## Stationary versus exponential growth phase proteome of a Francisella novicida mtvS1 nonsense mutant

MtvS1 is a small RNA polymerase-binding protein of Francisella novicida proposed to act as a noncanonical alternative sigma factor, required for stationary-phase expression of the type V-A CRISPR-Cas locus and other genes. Cells of a mutant carrying stop codons early in mtvS1 were grown to exponential or stationary phase. Whole-cell lysates were compared by label-free mass spectrometry.

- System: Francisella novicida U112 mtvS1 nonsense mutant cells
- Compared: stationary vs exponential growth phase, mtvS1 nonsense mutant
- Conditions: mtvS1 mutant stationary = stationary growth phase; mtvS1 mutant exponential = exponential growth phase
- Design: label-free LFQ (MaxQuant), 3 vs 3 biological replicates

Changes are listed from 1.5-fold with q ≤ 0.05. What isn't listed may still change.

Of 1302 proteins tested, 146 were higher and 59 lower in “mtvS1 mutant stationary” than in “mtvS1 mutant exponential”.

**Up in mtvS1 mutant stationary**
FTN_1769 (Heat shock protein, HSP20 family) [A0Q8Q4]: 32×; FTN_0391 (LemA-like protein) [A0Q4X9]: 5×; clpB (Chaperone protein ClpB) [A0Q8N0]: 4.9×; fadE (Acyl-coenzyme A dehydrogenase) [A0Q7U0]: 4.6×; fadA (acetyl-CoA C-acyltransferase) [A0Q7U2]: 4.3×; FTN_1438 (Bifunctional protein: 3-hydroxacyl-CoA dehydrogenase/acyl-CoA-binding protein) [A0Q7U1]: 4.2×; FTN_0359 (Short-chain alcohol dehydrogenase-like dehydrogenase) [A0Q4V0]: 3.8×; frgA (Siderophore biosynthesis protein) [A0Q8H4]: 3.4×; fadD (Long-chain-fatty-acid--CoA ligase) [A0Q7T9]: 3.3×; FTN_0643 (Uncharacterized protein) [A0Q5M1]: 3.3×.
FTN_1684 (Pyridoxal-dependent decarboxylase) [A0Q8H6]: 2.9×; nnrD (Bifunctional NAD(P)H-hydrate repair enzyme) [A0Q5S9]: 2.8×; groES (Co-chaperonin GroES) [A0Q839]: 2.7×; FTN_1618 (Uncharacterized protein) [A0Q8B2]: 2.6×; gcvT (Aminomethyltransferase) [A0Q585]: 2.6×; FTN_0850 (Transcriptional regulator) [A0Q673]: 2.6×; pyrC (Dihydroorotase) [A0Q3X0]: 2.6×; FTN_0721 (Uncharacterized protein) [A0Q5U8]: 2.6×; iglC (Intracellular growth locus protein C) [A0Q7I3]: 2.4×; bglX (beta-N-acetylhexosaminidase) [A0Q7X6]: 2.4×.
FTN_1300 (Transcriptional regulator, LysR family) [A0Q7G6]: 2.3×; FTN_1021 (Phosphoribosyl-AMP cyclohydrolase) [A0Q6P3]: 2.3×; FTN_1261 (Uncharacterized protein) [A0Q7C7]: 2.3×; pgm (phosphoglucomutase (alpha-D-glucose-1,6-bisphosphate-dependent)) [A0Q594]: 2.3×; iglB (Intracellular growth locus protein B) [A0Q7I4]: 2.3×; groEL (Chaperonin GroEL) [A0Q838]: 2.2×; FTN_1451 (Uncharacterized protein) [A0Q7V4]: 2.2×; uspA (Universal stress protein) [A0Q431]: 2.2×; pdpD (Uncharacterized protein) [A0Q7I6]: 2.2×; FTN_0785 (Isochorismatase family protein) [A0Q610]: 2.2×.
carB (Carbamoyl phosphate synthase large chain) [A0Q3W6]: 2.2×; ipdC (Indolepyruvate decarboxylase) [A0Q462]: 2.2×; iglA (Intracellular growth locus protein A) [A0Q7I5]: 2.2×; FTN_0819 (2-amino-4-hydroxy-6-hydroxymethyldihydropteridine pyrophosphokinase) [A0Q642]: 2.2×; sdaA (L-serine dehydratase) [A0Q5X6]: 2.2×; FTN_0439 (Uncharacterized protein) [A0Q527]: 2.1×; FTN_1296 (Ribosome hibernation promoting factor) [A0Q7G2]: 2.1×; FTN_0094 (Transcriptional regulator, LysR family) [A0Q440]: 2.1×; FTN_1741 (Uncharacterized protein) [A0Q8M8]: 2.1×; FTN_1697 (Galactose mutarotase) [A0Q8I9]: 2.1×.
FTN_0032 (Uncharacterized protein) [A0Q3X8]: 2.1×; gcvH (Glycine cleavage system H protein) [A0Q586]: 2.1×; bfr (Bacterioferritin) [A0Q7R5]: 2×; ubiF (2-octaprenyl-3-methyl-6-methoxy-1,4-benzoquinol hydroxylase) [A0Q7A2]: 2×; FTN_0169 (UPF0114 protein FTN_0169) [A0Q4B4]: 2×; glgA (Glycogen synthase) [A0Q596]: 2×; recN (DNA repair protein RecN) [A0Q500]: 1.9×; galU (UTP--glucose-1-phosphate uridylyltransferase) [A0Q5V5]: 1.9×; FTN_0225 (Uncharacterized protein) [A0Q4G9]: 1.9×; glgC (Glucose-1-phosphate adenylyltransferase) [A0Q595]: 1.9×.
phnA (Phosphonoacetate hydrolase) [A0Q6J4]: 1.9×; FTN_1134 (Uncharacterized protein) [A0Q705]: 1.9×; FTN_1531 (Uncharacterized protein) [A0Q831]: 1.9×; FTN_1685 (Bcr/CflA family efflux transporter) [A0Q8H7]: 1.9×; bcp (thioredoxin-dependent peroxiredoxin) [A0Q8P2]: 1.9×; FTN_0786 (Uncharacterized protein) [A0Q611]: 1.9×; FTN_1732 (Mg-dependent DNase) [A0Q8L9]: 1.9×; carA (Carbamoyl phosphate synthase small chain) [A0Q3W7]: 1.9×; FTN_1016 (Uncharacterized protein) [A0Q6N9]: 1.9×; FTN_0095 (Nitroreductase) [A0Q441]: 1.9×.
cphA (Cyanophycin synthetase) [A0Q6Y3]: 1.8×; xseA (Exodeoxyribonuclease 7 large subunit) [A0Q739]: 1.8×; pyrF (Orotidine 5-phosphate decarboxylase) [A0Q3Y1]: 1.8×; gcvPB (Probable glycine dehydrogenase (decarboxylating) subunit 2) [A0Q588]: 1.8×; apaH (bis(5-nucleosyl)-tetraphosphatase (symmetrical)) [A0Q5E1]: 1.8×; ampD (1,6-anhydro-N-acetylmuramyl-L-alanine amidase AmpD) [A0Q850]: 1.8×; oxyR (Oxidative stress transcriptional regulator) [A0Q6I2]: 1.8×; FTN_1343 (MnmC-like methyltransferase domain-containing protein) [A0Q7K3]: 1.8×; FTN_1516 (Uncharacterized protein) [A0Q816]: 1.8×; gcvPA (Probable glycine dehydrogenase (decarboxylating) subunit 1) [A0Q587]: 1.7×.
naoX (Uncharacterized NAD(FAD)-dependent dehydrogenase) [A0Q7P6]: 1.7×; FTN_1383 (Carbon-nitrogen hydrolase) [A0Q7N8]: 1.7×; FTN_1440 (Uncharacterized protein) [A0Q7U3]: 1.7×; FTN_0808 (Acetoacetate decarboxylase) [A0Q631]: 1.7×; selO (Protein adenylyltransferase SelO) [A0Q6V3]: 1.7×; iscS (Cysteine desulfurase) [A0Q7B1]: 1.7×; FTN_0817 (Uncharacterized protein) [A0Q640]: 1.7×; FTN_0393 (Uncharacterized protein) [A0Q4Y1]: 1.7×; FTN_0893 (Uncharacterized protein) [A0Q6B6]: 1.7×; htpG (Chaperone protein HtpG) [A0Q4L0]: 1.7×.
cutC (PF03932 family protein CutC) [A0Q5G5]: 1.7×; FTN_0973 (Peroxiredoxin of the AhpC/TSA family) [A0Q6J6]: 1.7×; FTN_0175 (Uncharacterized protein) [A0Q4C0]: 1.7×; FTN_1751 (Uncharacterized protein) [A0Q8N7]: 1.7×; potG (Spermidine/putrescine import ATP-binding protein PotA) [A0Q5W5]: 1.7×; FTN_1167 (Uncharacterized protein) [A0Q738]: 1.7×; ndh (NADH:ubiquinone reductase (non-electrogenic)) [A0Q6D5]: 1.7×; sodC (Superoxide dismutase) [A0Q4Z3]: 1.7×; hslR (Heat shock protein 15) [A0Q5T9]: 1.7×; FTN_1719 (Formate dehydrogenase) [A0Q8L1]: 1.6×.
FTN_1119 (Uncharacterized protein) [A0Q6Z0]: 1.6×; FTN_1252 (Choloylglycine hydrolase family protein) [A0Q7B8]: 1.6×; FTN_0407 (Amino acid transporter (AAT) family protein) [A0Q4Z5]: 1.6×; FTN_1764 (Uncharacterized protein) [A0Q8P9]: 1.6×; FTN_1522 (Subunit of DnaJ/DnaK/GrpE: chaperone with DnaK heat shock protein) [A0Q822]: 1.6×; FTN_0740 (Uncharacterized protein) [A0Q5W6]: 1.6×; FTN_0728 (Predicted Co/Zn/Cd cation transporter) [A0Q5V4]: 1.6×; FTN_1103 (Bacterial lipoprotein FTN_1103) [A0Q6X4]: 1.6×; FTN_0477 (Uncharacterized protein) [A0Q558]: 1.6×; htpX (Zn-dependent protease with chaperone function) [A0Q4X8]: 1.6×.
FTN_0998 (Potassium channel protein) [A0Q6M1]: 1.6×; recD (RecBCD enzyme subunit RecD) [A0Q7L6]: 1.6×; FTN_1158 (Methyltransferase) [A0Q729]: 1.6×; FTN_1442 (Uncharacterized protein) [A0Q7U5]: 1.6×; hitA (Histidine triad (HIT) family protein) [A0Q546]: 1.6×; FTN_0597 (Protein-disulfide isomerase) [A0Q5H7]: 1.6×; FTN_1244 (Uncharacterized protein) [A0Q7B0]: 1.6×; udp (Uridine phosphorylase) [A0Q5M9]: 1.6×; FTN_0392 (Transcriptional regulator, LysR family) [A0Q4Y0]: 1.6×; FTN_0818 (Lipase/esterase) [A0Q641]: 1.6×.
FTN_1049 (Oxidoreductase) [A0Q6S1]: 1.6×; FTN_0523 (Uncharacterized protein) [A0Q5A3]: 1.6×; FTN_0404 (peptide-methionine (R)-S-oxide reductase) [A0Q4Z2]: 1.6×; recC (RecBCD enzyme subunit RecC) [A0Q7L9]: 1.6×; FTN_0204 (MoxR-like ATPase) [A0Q4E9]: 1.6×; glyA (Serine hydroxymethyltransferase) [A0Q7C5]: 1.6×; FTN_1624 (Uncharacterized protein) [A0Q8B8]: 1.6×; FTN_0427 (Uncharacterized protein) [A0Q515]: 1.6×; FTN_0620 (Major facilitator superfamily (MFS) transport protein) [A0Q5J8]: 1.6×; FTN_0282 (Uncharacterized protein) [A0Q4M5]: 1.5×.
FTN_0807 (Short chain dehydrogenase) [A0Q630]: 1.5×; ssb (Single-stranded DNA-binding protein) [A0Q470]: 1.5×; FTN_1169 (Peptidase, M20 family) [A0Q740]: 1.5×; FTN_0117 (Ferredoxin) [A0Q463]: 1.5×; FTN_1020 (Uncharacterized protein) [A0Q6P2]: 1.5×; FTN_0426 (Uncharacterized protein) [A0Q514]: 1.5×; FTN_0828 (Uncharacterized protein) [A0Q651]: 1.5×; iglD (Intracellular growth locus protein D) [A0Q7I2]: 1.5×; cdd (Cytidine deaminase) [A0Q5M8]: 1.5×; wbtA (dTDP-glucose 4,6-dehydratase) [A0Q7T4]: 1.5×.
FTN_0312 (Drug:H+ antiporter-1 (DHA1) family protein) [A0Q4Q3]: 1.5×; FTN_0632 (Deoxyguanosinetriphosphate triphosphohydrolase-like protein) [A0Q5L0]: 1.5×; FTN_1458 (DUF3833 domain-containing protein) [A0Q7W1]: 1.5×; FTN_0575 (Uncharacterized protein) [A0Q5F5]: 1.5×; FTN_0677 (Uncharacterized protein) [A0Q5Q4]: 1.5×; FTN_0791 (Uncharacterized protein) [A0Q616]: 1.5×; FTN_0290 (Lipoprotein) [A0Q4N1]: 1.5×.

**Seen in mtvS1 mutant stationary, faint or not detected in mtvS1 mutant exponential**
FTN_1083 (Uncharacterized protein) [A0Q6V4]: 3/3 replicates; chiB (Chitinase) [A0Q8N1]: 3/3 replicates; FTN_1122 (Uncharacterized protein) [A0Q6Z3]: 3/3 replicates; FTN_1068 (Uncharacterized protein) [A0Q6U0]: 3/3 replicates; FTN_0486 (Acetyltransferase) [A0Q567]: 3/3 replicates; chaB (Membrane ion antiporter regulator) [A0Q6Z7]: 3/3 replicates; FTN_0783 (Isochorismatase family protein) [A0Q609]: 3/3 replicates; FTN_1125 (Short chain dehydrogenase) [A0Q6Z6]: 3/3 replicates; FTN_1687 (GDSL-like lipolytic enzyme) [A0Q8H9]: 3/3 replicates.

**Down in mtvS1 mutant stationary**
cspA (Cold shock protein, DNA-binding) [A0Q5V0]: 5.3×; FTN_1362 (Uncharacterized protein) [A0Q7M2]: 5.1×; FTN_0151 (ABC-type nitrate/sulfonate/bicarbonate transport system, ATPase component) [A0Q496]: 3.5×; FTN_0864 (Uncharacterized protein) [A0Q687]: 3.5×; FTN_0037 (Uncharacterized protein) [A0Q3Y3]: 3×; FTN_0957 (Short chain dehydrogenase) [A0Q6I0]: 2.9×; cydA (Cytochrome bd-I terminal oxidase subunit I) [A0Q4D8]: 2.6×; FTN_0958 (Glutathione-dependent peroxiredoxin) [A0Q6I1]: 2.4×; FTN_0067 (Uncharacterized protein) [A0Q413]: 2.2×; cspC (Cold shock protein, DNA-binding) [A0Q569]: 2.1×; pyrH (Uridylate kinase) [A0Q4H3]: 2×; frr (Ribosome-recycling factor) [A0Q4H4]: 2×; FTN_0866 (UPF0301 protein FTN_0866) [A0Q689]: 1.9×; deaD (ATP-dependent RNA helicase DeaD) [A0Q5R7]: 1.9×; ostA2 (LPS-assembly protein LptD) [A0Q5U0]: 1.9×; FTN_0047 (Uncharacterized protein) [A0Q3Z3]: 1.9×; efp (Elongation factor P) [A0Q415]: 1.8×; FTN_1519 (Uncharacterized protein) [A0Q819]: 1.8×; cydB (Cytochrome bd-I terminal oxidase subunit II) [A0Q4D7]: 1.8×; ribC (riboflavin synthase) [A0Q459]: 1.8×; FTN_0714 (PKD/Chitinase domain-containing protein) [A0Q5U1]: 1.8×; FTN_0566 (Mechanosensitive ion channel protein) [A0Q5E6]: 1.8×; FTN_0040 (Uncharacterized protein) [A0Q3Y6]: 1.8×; orn (Oligoribonuclease) [A0Q414]: 1.8×; ribH (6,7-dimethyl-8-ribityllumazine synthase) [A0Q457]: 1.7×; FTN_1734 (Uncharacterized protein) [A0Q8M1]: 1.7×; ansB (Periplasmic L-asparaginase II) [A0Q5D5]: 1.7×; FTN_0471 (NADPH-dependent FMN reductase) [A0Q557]: 1.7×; ilvN (acetolactate synthase) [A0Q6R3]: 1.7×; ribAB (3,4-dihydroxy-2-butanone 4-phosphate synthase) [A0Q458]: 1.7×.
FTN_0944 (Uncharacterized protein) [A0Q6G7]: 1.7×; FTN_1211 (Haloacid dehalogenase-like hydrolase) [A0Q777]: 1.6×; hemH (Ferrochelatase) [A0Q6Z1]: 1.6×; FTN_0635 (Serine-type D-Ala-D-Ala carboxypeptidase) [A0Q5L3]: 1.6×; lysU (Lysine--tRNA ligase) [A0Q4B3]: 1.6×; FTN_1101 (Uncharacterized protein) [A0Q6X2]: 1.6×; lnt (Apolipoprotein N-acyltransferase) [A0Q6T9]: 1.6×; FTN_0437 (Hydrolase, HD superfamily) [A0Q525]: 1.6×; metK (S-adenosylmethionine synthase) [A0Q862]: 1.6×; FTN_1066 (Magnesium and cobalt efflux protein CorC) [A0Q6T8]: 1.6×; FTN_1277 (Outer membrane efflux protein) [A0Q7E3]: 1.6×; FTN_1276 (Membrane fusion protein) [A0Q7E2]: 1.6×; fabZ (3-hydroxyacyl-[acyl-carrier-protein] dehydratase FabZ) [A0Q7Y1]: 1.5×; pepA (Probable cytosol aminopeptidase) [A0Q5N7]: 1.5×; ubiH (2-octaprenyl-6-methoxyphenyl hydroxylase) [A0Q7A3]: 1.5×; mutM (Formamidopyrimidine-DNA glycosylase) [A0Q5I3]: 1.5×; rnfB (Iron-sulfur cluster-binding protein) [A0Q6Q6]: 1.5×; prfB (Peptide chain release factor 2) [A0Q4B2]: 1.5×; FTN_1495 (SAM-dependent methyltransferase) [A0Q7Z7]: 1.5×; FTN_1061 (Acid phosphatase, HAD superfamily protein) [A0Q6T3]: 1.5×; lpxD (UDP-3-O-acylglucosamine N-acyltransferase) [A0Q4E5]: 1.5×; FTN_0715 (Uncharacterized protein) [A0Q5U2]: 1.5×; rho (Transcription termination factor Rho) [A0Q7S0]: 1.5×; FTN_0042 (Uncharacterized protein) [A0Q3Y8]: 1.5×; FTN_0048 (Uncharacterized protein) [A0Q3Z4]: 1.5×; glsA (Glutaminase) [A0Q4B6]: 1.5×; yhbY (RNA-binding protein) [A0Q5D2]: 1.5×.

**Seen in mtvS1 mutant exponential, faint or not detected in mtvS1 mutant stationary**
FTN_1696 (Uncharacterized protein) [A0Q8I8]: 3/3 replicates; ybeY (Endoribonuclease YbeY) [A0Q6T7]: 3/3 replicates.

Stationary phase brings a strong rise in the small heat shock protein FTN_1769, ClpB and GroES, as in wild-type cells, along with beta-oxidation enzymes and more modest rises in GroEL and the universal stress protein UspA. Cold shock proteins CspA and CspC, cytochrome bd oxidase subunits and the translation factors EF-P and ribosome-recycling factor fall. Because many of these shifts also occur in the parental strain, they largely reflect growth phase rather than loss of MtvS1.